Title: Oryza sativa OsI_02910 – non-specific serine/threonine protein kinase [B8ABY2]

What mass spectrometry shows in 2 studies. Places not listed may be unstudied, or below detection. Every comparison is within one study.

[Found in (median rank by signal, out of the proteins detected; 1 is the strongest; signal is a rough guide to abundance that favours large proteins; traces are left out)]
  leaf	#5600 of 10000 (1 study)

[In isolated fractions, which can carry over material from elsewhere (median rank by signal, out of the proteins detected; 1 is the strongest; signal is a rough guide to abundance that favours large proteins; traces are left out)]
  leaf, plasma membrane	#440 of 2000 (1 study)
  leaf sheath, plasma membrane	#460 of 1900 (1 study)